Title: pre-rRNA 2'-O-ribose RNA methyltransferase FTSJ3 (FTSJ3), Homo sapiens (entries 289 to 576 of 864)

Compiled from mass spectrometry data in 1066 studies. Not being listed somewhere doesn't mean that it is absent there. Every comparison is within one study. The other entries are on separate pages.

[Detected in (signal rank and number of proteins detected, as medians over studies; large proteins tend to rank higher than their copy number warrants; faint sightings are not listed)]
- SCaBER cells: rank 1400 of 5400 (1 study)
- MCF10A cells: rank 1500 of 5600 (9 studies, middle half 1200 to 1600)
- HSMM-C3 cells: rank 1300 of 4100 (1 study)
- tumor: rank 1600 of 6200 (1 study)
- HPAC cells: rank 1300 of 4100 (2 studies, 1100 to 1400)
- GAMG cells: rank 1700 of 7000 (2 studies, 1500 to 1900)
- JeKo-1 cells: rank 1500 of 5500 (1 study)
- osteoblasts: rank 1700 of 7100 (1 study)
- HCCLM3 cells: rank 1500 of 5800 (1 study)
- CD8+ CAR-T cells: rank 1600 of 6400 (1 study)
- MKN cells: rank 950 of 2200 (1 study)
- PL-21 cells: rank 1500 of 5700 (1 study)
- SK-HEP-1 cells: rank 1200 of 3600 (1 study)
- SK-OV-3 cells: rank 1300 of 4400 (4 studies, 960 to 2000)
- LS174T cells: rank 1400 of 4700 (2 studies, 1300 to 1500)
- astrocytes (Homo sapiens with Human immunodeficiency virus 1 with Severe acute respiratory syndrome coronavirus 2): rank 1500 of 5600 (1 study)
- cancer-associated fibroblasts: rank 1700 of 6700 (2 studies, 1200 to 2100)
- AC16 cells (Homo sapiens with Severe acute respiratory syndrome coronavirus 2): rank 1400 of 4400 (1 study)
- H1792 cells: rank 1100 of 2900 (1 study)
- HFF-1 cells: rank 1800 of 7200 (2 studies, 1700 to 1800)
- peripheral blood leukemia cells: rank 1600 of 5600 (3 studies, 1300 to 1600)
- MFM223 and MDA-MB-231 cells: rank 1700 of 6900 (1 study)
- colorectal tumor: rank 1900 of 8000 (2 studies, 260 to 3500)
- BPH1 cells: rank 830 of 1600 (1 study)
- HBEC3-KT cells: rank 1400 of 4600 (1 study)
- MRC-5 cells (Homo sapiens with Simian adenovirus Y25 with Severe acute respiratory syndrome coronavirus 2): rank 1600 of 5900 (1 study)
- OCI cells: rank 1100 of 2900 (1 study)
- CD34+ hematopoietic stem/progenitor cells: rank 1700 of 7000 (1 study)
- SUP-T1 cells: rank 1200 of 3100 (1 study)
- NCI-H23 cells: rank 1500 of 5400 (2 studies, 1000 to 2100)
- MV4-11 cells: rank 1700 of 6300 (6 studies, 1400 to 2500)
- AGS cells: rank 1500 of 5300 (3 studies, 1400 to 2100)
- HGEK-16 gingival keratinocytes: rank 1200 of 3100 (1 study)
- LNCaP-abl cells: rank 910 of 1900 (1 study)
- SCC-25 cells: rank 1200 of 3300 (1 study)
- MOLT-4 cells: rank 1600 of 5600 (2 studies, 1500 to 1700)
- LN-18 cells: rank 1000 of 2300 (1 study)
- ME-1 cells: rank 1600 of 5800 (1 study)
- CHLA-266 cells: rank 1100 of 2700 (1 study)
- EOL-1 cells: rank 1600 of 5900 (1 study)
- MEG-01 cells: rank 1800 of 7300 (2 studies, 1200 to 2400)
- MOLM-13 cells: rank 1500 of 4800 (4 studies, 1100 to 2200)
- glioblastoma stem cells: rank 1200 of 2900 (2 studies, 860 to 1500)
- iPSC-derived cardiomyocytes: rank 1700 of 6100 (6 studies, 890 to 2500)
- JSQ-3 cells: rank 1200 of 3300 (1 study)
- THP-1 cells: rank 1500 of 5100 (15 studies, middle half 1200 to 1800)
- aortic smooth muscle cells: rank 1600 of 5300 (1 study)
- SW48 cells: rank 1300 of 3400 (1 study)
- hematopoietic stem cells: rank 1300 of 3500 (1 study)
- ACH-3P cells: rank 1100 of 2600 (1 study)
- CHME3 cells: rank 1300 of 3800 (1 study)
- mesenchymal stem cells: rank 1700 of 6300 (3 studies, 960 to 1800)
- H441 cells: rank 1900 of 7600 (3 studies)
- UM-UC-3 cells: rank 1400 of 4100 (2 studies, 1100 to 1700)
- NCI-H292 cells: rank 1700 of 6000 (1 study)
- astrocytes (Homo sapiens with Severe acute respiratory syndrome coronavirus 2): rank 1600 of 5600 (1 study)
- VM-Cub-1 cells: rank 1100 of 2400 (1 study)
- colorectal cancer organoids: rank 1700 of 6200 (3 studies, 960 to 2000)
- BT-474 cells: rank 1700 of 5800 (4 studies, 970 to 3000)
- A549-ACE2 cells (Homo sapiens with Severe acute respiratory syndrome-related coronavirus): rank 1700 of 5700 (1 study)
- WPMY-1 cells: rank 1200 of 3100 (1 study)
- hCMEC/D3 cells: rank 1600 of 5500 (2 studies, 1300 to 2000)
- SGBS preadipocytes: rank 1100 of 2600 (1 study)
- iPSC-derived retinal pigment epithelium: rank 1900 of 7600 (1 study)
- OKF6/TERT1 cells: rank 1400 of 4100 (1 study)
- bone marrow mesenchymal stem cells: rank 1700 of 5500 (2 studies, 860 to 2500)
- SEM cells: rank 2000 of 8100 (1 study)
- dermal microvascular endothelial cells: rank 1800 of 6700 (2 studies, 990 to 2700)
- keratinocytes: rank 1500 of 4200 (4 studies, 940 to 2500)
- brain endothelial cells: rank 2100 of 8500 (1 study)
- BeWo b30 cells: rank 1400 of 4000 (1 study)
- P12-ICHIKAWA cells: rank 1300 of 3300 (1 study)
- glioblastoma cells: rank 1800 of 6400 (5 studies, 1500 to 3500)
- MOLT-16 cells: rank 1300 of 3400 (1 study)
- N/TERT keratinocytes: rank 1600 of 4700 (1 study)
- HEL cells: rank 1700 of 5500 (1 study)
- Panc-1 cells: rank 1800 of 6200 (6 studies, 1400 to 2500)
- HPB-ALL cells: rank 1300 of 3200 (1 study)
- kidney tubulointerstitium: rank 1900 of 6800 (1 study)
- SCC13 cells: rank 1500 of 4400 (1 study)
- kidney endothelial cells: rank 2100 of 8500 (1 study)
- 786-O cells: rank 1100 of 2200 (1 study)
- HUVEC: rank 1900 of 6500 (5 studies, 460 to 2600)
- SW1463 cells: rank 2100 of 8600 (1 study)
- H1944 cells: rank 1200 of 2700 (1 study)
- triple-negative breast cancer cells: rank 1100 of 2300 (1 study)
- cholangiocytes: rank 2000 of 7500 (1 study)
- HPDE cells: rank 1200 of 2500 (1 study)
- CD8+ T cells: rank 1200 of 2600 (1 study)
- EA.hy926 cells: rank 2100 of 7900 (2 studies, 1800 to 2400)
- NB4 cells: rank 1700 of 4900 (2 studies, 1500 to 1800)
- MO3.13 cells: rank 1000 of 1800 (4 studies, 810 to 1400)
- lung endothelial cells: rank 2200 of 8500 (1 study)
- CCRF-CEM cells: rank 1400 of 3600 (1 study)
- KM12SM cells: rank 2000 of 6700 (1 study)
- SQ20B cells: rank 1400 of 3200 (1 study)
- AML cells: rank 1800 of 5800 (4 studies, 790 to 2200)
- AsPC-1 cells: rank 1500 of 4000 (3 studies, 1200 to 2500)
- SUIT-2 cells: rank 1200 of 2300 (2 studies, 880 to 1400)
- retinal pigment epithelium: rank 2000 of 7100 (1 study)
- HGEK-16 gingival keratinocytes (Homo sapiens with Aggregatibacter aphrophilus): rank 1400 of 3300 (1 study)
- HPAF-II cells: rank 1700 of 4900 (1 study)
- 2102Ep cells: rank 1400 of 3200 (1 study)
- epithelial cells: rank 1300 of 2900 (1 study)
- C3A cells: rank 1400 of 3400 (1 study)
- neural progenitor cells: rank 2100 of 7300 (3 studies, 1200 to 2800)
- KM12C cells: rank 2000 of 6800 (1 study)
- neural stem cells: rank 2200 of 8400 (2 studies, 1800 to 2700)
- NBL-S cells: rank 1500 of 3900 (1 study)
- aortic endothelial cells: rank 2300 of 8600 (1 study)
- ovarian carcinoma: rank 1600 of 4400 (1 study)
- astrocytes: rank 1700 of 4800 (2 studies, 1600 to 1800)
- enteroids: rank 2000 of 6300 (1 study)
- RPE1 cells: rank 1500 of 3800 (4 studies, 1000 to 1800)
- HK-2 cells (Homo sapiens with Severe acute respiratory syndrome coronavirus 2): rank 1600 of 4300 (1 study)
- trophoblast stem cells: rank 1800 of 5200 (2 studies, 1200 to 2400)
- CFPAC-1 cells: rank 1100 of 2100 (1 study)
- MRC-5 cells: rank 1700 of 4700 (2 studies, 1400 to 2000)
- Huh7 xenograft tumor (Homo sapiens with Mus musculus): rank 1700 of 4400 (1 study)
- mobilized peripheral blood CD34+ cells: rank 2300 of 8300 (1 study)
- Huh1 cells: rank 1900 of 5900 (2 studies, 1700 to 2100)
- OMM2.5 cells: rank 1500 of 3400 (1 study)
- lentoid bodies: rank 2400 of 8700 (1 study)
- KURAMOCHI cells: rank 1800 of 5100 (1 study)
- dermal fibroblasts: rank 2000 of 5800 (7 studies, 930 to 2700)
- THP-1 macrophages: rank 1900 of 5500 (5 studies, 1600 to 2600)
- iPSC-derived podocytes: rank 1500 of 3400 (1 study)
- Burkitt lymphoma tumor: rank 1800 of 4900 (1 study)
- AMO-1 cells: rank 1600 of 3900 (2 studies, 1500 to 1700)
- HFF-1 cells (Homo sapiens with Human betaherpesvirus 5): rank 1800 of 5100 (1 study)
- iPSC-derived cardiomyocyte differentiation culture: rank 1700 of 4400 (1 study)
- LP-1 cells: rank 2400 of 8100 (1 study)
- HGEK-16 gingival keratinocytes (Homo sapiens with Aggregatibacter aphrophilus with Aggregatibacter actinomycetemcomitans): rank 1500 of 3300 (1 study)
- Ewing sarcoma cells: rank 2200 of 7300 (1 study)
- epidermal keratinocytes: rank 1500 of 3400 (2 studies, 830 to 2200)
- PEER cells: rank 1500 of 3400 (1 study)
- liver endothelial cells: rank 2400 of 8400 (1 study)
- esophagus: rank 2000 of 5800 (3 studies, 2000 to 3400)
- induced neurons: rank 2200 of 6700 (4 studies, 1400 to 2900)
- iPSC-derived macrophages: rank 2300 of 7200 (2 studies, 1900 to 2600)
- MNT-1 cells: rank 2000 of 5800 (2 studies, 1700 to 2300)
- 143B cells: rank 1800 of 4500 (1 study)
- iPSC-derived myoblasts: rank 2000 of 5700 (1 study)
- pleura: rank 2000 of 5500 (1 study)
- SET-2 cells: rank 2100 of 5900 (1 study)
- cardiac endothelial cells: rank 2500 of 8400 (1 study)
- liver sinusoidal endothelial cells: rank 2200 of 6800 (1 study)
- THP-1 cells (Homo sapiens with Semliki Forest virus): rank 1900 of 4900 (1 study)
- C-28/I2 cells: rank 1700 of 3800 (1 study)
- HGEK-16 gingival keratinocytes (Homo sapiens with Aggregatibacter actinomycetemcomitans): rank 1600 of 3300 (1 study)
- lymphoma cell lines: rank 2600 of 9100 (1 study)
- intestinal epithelial cell monolayers: rank 2000 of 5500 (1 study)
- U251 cells: rank 2000 of 5400 (3 studies, 1400 to 2300)
- blood outgrowth endothelial cells: rank 2500 of 8300 (1 study)
- luminal progenitor cells: rank 2100 of 5800 (1 study)
- iPSC-derived neurons: rank 2300 of 6800 (6 studies, 990 to 3800)
- PL45 cells: rank 1400 of 2500 (1 study)
- activated CD4+ T cells: rank 1600 of 3400 (1 study)
- CD3+ T cells: rank 1600 of 3100 (1 study)
- HCA2 fibroblasts: rank 1200 of 2000 (1 study)
- foreskin fibroblasts: rank 2000 of 5100 (2 studies, 2000 to 2100)
- H226 cells: rank 1600 of 3100 (1 study)
- podocytes: rank 1500 of 2900 (1 study)
- brainstem organoids: rank 1500 of 3000 (1 study)
- leukemic stem/progenitor cells: rank 2500 of 7800 (1 study)
- epidermis: rank 1400 of 2600 (1 study)
- regulatory T cells: rank 1600 of 3100 (1 study)
- transplanted colon organoids: rank 1900 of 4700 (1 study)
- lung: rank 2200 of 5800 (5 studies, 1600 to 4400)
- conventional CD4+ T cells: rank 1600 of 3000 (1 study)
- BEAS-2B cells: rank 2100 of 5100 (2 studies, 1300 to 2900)
- medulloblastoma: rank 2500 of 7700 (2 studies, 2400 to 2700)
- endothelial cells: rank 1900 of 4300 (1 study)
- HSB-2 cells: rank 1700 of 3300 (1 study)
- NCI-H1650 cells: rank 1700 of 3300 (1 study)
- ovarian tumor: rank 2500 of 7300 (3 studies, 2300 to 3100)
- glioma stem cells: rank 2500 of 7000 (3 studies, 1300 to 3400)
- intrahepatic cholangiocarcinoma cell lines: rank 1500 of 2700 (1 study)
- SK-N-BE(2) cells: rank 2400 of 6600 (2 studies, 970 to 3800)
- Merkel cell carcinoma xenograft tumor (Homo sapiens with Mus musculus): rank 3000 of 11000 (1 study)
- breast tumor: rank 2000 of 4600 (5 studies, 1600 to 3200)
- melanoma: rank 2500 of 7400 (2 studies, 2300 to 2700)
- endothelial colony forming cells: rank 2700 of 8300 (1 study)
- choroid plexus organoids: rank 2300 of 6300 (1 study)
- OECM-1 cells: rank 2400 of 6700 (1 study)
- iPSC-derived midbrain progenitor cells: rank 2400 of 6700 (1 study)
- Capan-2 cells: rank 2100 of 4900 (1 study)
- brain microvascular endothelial cells: rank 2100 of 5100 (4 studies, 1400 to 3100)
- medulloblastoma tumor: rank 2700 of 8300 (1 study)
- induced regulatory T cells: rank 1800 of 3500 (1 study)
- coronary artery endothelial cells: rank 2100 of 4800 (1 study)
- MKL-1 cells (Homo sapiens with Merkel cell polyomavirus): rank 1900 of 3900 (1 study)
- H1975 cells: rank 1700 of 3000 (1 study)
- bone marrow plasma cells: rank 2100 of 4900 (2 studies, 1900 to 2400)
- tonsil: rank 2200 of 5000 (1 study)
- synovial fibroblasts: rank 1900 of 4100 (2 studies, 1300 to 2600)
- oral squamous cell carcinoma: rank 2100 of 4600 (1 study)
- pancreatic neuroendocrine neoplasm: rank 2500 of 7000 (1 study)
- T cells: rank 2000 of 4400 (5 studies, 1100 to 2600)
- skin mast cells: rank 1700 of 2900 (1 study)
- EBC-1 cells: rank 2600 of 7100 (1 study)
- cerebral organoids: rank 2600 of 6800 (5 studies, 1600 to 3000)
- PNT1A cells: rank 2300 of 5300 (1 study)
- OPM-2 cells: rank 2800 of 8100 (1 study)
- AML blasts: rank 2400 of 5800 (2 studies, 2000 to 2700)
- RPTEC/TERT1 cells: rank 1800 of 3300 (2 studies, 1500 to 2100)
- kidney organoids: rank 1900 of 3800 (2 studies, 1600 to 2300)
- WI-38 cells: rank 1600 of 2500 (1 study)
- iPSC-derived endothelial cells: rank 2600 of 6700 (1 study)
- HBLAK cells: rank 1600 of 2400 (1 study)
- pancreatic duct-like organoids: rank 2200 of 5000 (2 studies, 1900 to 2600)
- naive T cells: rank 2300 of 5400 (1 study)
- myotubes: rank 1900 of 3700 (2 studies, 1600 to 2300)
- BxPC-3 cells: rank 1600 of 2400 (1 study)
- spleen: rank 1800 of 3200 (1 study)
- RT-112 cells: rank 1600 of 2600 (2 studies)
- bone marrow mesenchymal stromal cells: rank 2500 of 5800 (1 study)
- umbilical vein endothelial cells: rank 2400 of 5600 (4 studies, 1700 to 2600)
- limbal epithelial stem cells: rank 2100 of 4100 (1 study)
- glioblastoma primary cells: rank 1800 of 3200 (1 study)
- bladder cancer cell lines: rank 2300 of 4900 (1 study)
- ReN-derived astrocytes: rank 1600 of 2300 (1 study)
- placenta barrier model: rank 2700 of 7000 (1 study)
- skin fibroblasts: rank 2200 of 4400 (5 studies, 1500 to 3000)
- intracellular in epithelial cells (Pseudomonas aeruginosa with Homo sapiens): rank 2100 of 4200 (1 study)
- amniotic fluid cells: rank 1700 of 2700 (1 study)
- peripheral blood mononuclear cells: rank 2600 of 6300 (3 studies, 1800 to 4400)
- CD4+CCR6+ T cells: rank 2300 of 5000 (1 study)
- pancreatic cancer cell lines: rank 1900 of 3500 (1 study)
- skin organoid epidermis: rank 2800 of 7100 (1 study)
- THP-1 cells (Homo sapiens with Mycobacterium marinum): rank 1800 of 3100 (1 study)
- pancreas: rank 2600 of 6200 (1 study)
- diffuse intrinsic pontine glioma cells: rank 1700 of 2600 (1 study)
- organotypic epidermis: rank 2700 of 6700 (1 study)
- KGN cells: rank 2100 of 4100 (3 studies, 2000 to 2300)
- pancreatic tumor epithelium: rank 1900 of 3200 (1 study)
- granulosa cells: rank 2300 of 4600 (3 studies, 1600 to 2300)
- VCaP cells: rank 2700 of 6300 (2 studies, 2000 to 3300)
- BT12 cells: rank 1600 of 2400 (1 study)
- iPSC-derived cardioids: rank 2300 of 4600 (1 study)
- skeletal muscle myotubes: rank 2000 of 3400 (2 studies, 1700 to 2200)
- hepatic stellate cells: rank 2700 of 6400 (1 study)
- KARPAS-45 cells: rank 2000 of 3400 (1 study)
- SK-MEL-239 cells: rank 2300 of 4700 (1 study)
- SNU-387 cells: rank 2700 of 6300 (2 studies, 2300 to 3100)
- kidney tubules: rank 2400 of 5000 (1 study)
- Ishikawa cells: rank 2500 of 5400 (2 studies, 2300 to 2700)
- adipose-derived stem cells: rank 1900 of 3100 (1 study)
- memory T cells: rank 2600 of 5500 (1 study)
- DKFZ-BT40 cells: rank 2600 of 5600 (1 study)
- HK-2 cells: rank 2400 of 4600 (2 studies, 1700 to 3100)
- AC16 cells: rank 2800 of 6500 (2 studies, 1900 to 3700)
- ALL-SIL cells: rank 2000 of 3300 (1 study)
- cardiac organoids: rank 2600 of 5100 (2 studies, 2200 to 3000)
- liver: rank 2600 of 5400 (6 studies, 2100 to 3500)
- synovial membrane: rank 3000 of 7000 (1 study)
- endometrium: rank 2300 of 4000 (1 study)
- iPSC-derived microglia: rank 2900 of 6700 (2 studies, 2800 to 3100)
- BT40 cells: rank 2500 of 4600 (1 study)
- skin: rank 2500 of 5000 (2 studies, 1800 to 3200)
- dermal lymphatic endothelial cells: rank 2500 of 4600 (1 study)
- HLE-B3 cells: rank 2500 of 4600 (1 study)
- prostate tumor orthograft (Homo sapiens with Mus musculus): rank 2000 of 3000 (1 study)
- olfactory neuroepithelial cells: rank 2000 of 2900 (1 study)
- lung tumor: rank 2800 of 5700 (4 studies, 1700 to 3300)
- GSC456 glioblastoma stem cells: rank 3100 of 7000 (1 study)
- CD34+ bone marrow cells: rank 2400 of 4100 (1 study)
- bone marrow mesenchymal progenitor cells: rank 2200 of 3500 (1 study)
- CD4+ CAR-T cells: rank 2700 of 5100 (1 study)
- bronchial epithelial cells: rank 2500 of 4600 (2 studies, 1900 to 3200)
- blastocyst: rank 2800 of 5800 (1 study)
- coronary artery smooth muscle cells: rank 2200 of 3600 (2 studies, 1900 to 2500)
- IMR-32 cells: rank 2100 of 3200 (1 study)
- breast: rank 3100 of 6600 (2 studies, 1600 to 4500)
- exocrine pancreas: rank 2900 of 5800 (2 studies, 2700 to 3000)
- articular chondrocytes: rank 3200 of 7200 (1 study)
- colon goblet cells: rank 3100 of 6800 (1 study)
- kidney: rank 2400 of 3900 (1 study)
- lung microvascular endothelial cells: rank 2600 of 4600 (1 study)
- microglia: rank 3300 of 7200 (1 study)
- liver spheroids: rank 3000 of 5900 (1 study)
- HCT-15 cells: rank 3000 of 5900 (2 studies, 1800 to 4100)
- peripheral blood leukocytes: rank 2500 of 4100 (1 study)
- neuroepithelial stem cells: rank 2200 of 3200 (1 study)
- telencephalic organoids: rank 3000 of 5900 (1 study)
- mesangial cells: rank 3300 of 6800 (1 study)
- pluripotent stem cell-derived neurons: rank 2500 of 4100 (1 study)
- nasal mucosa: rank 2500 of 4000 (1 study)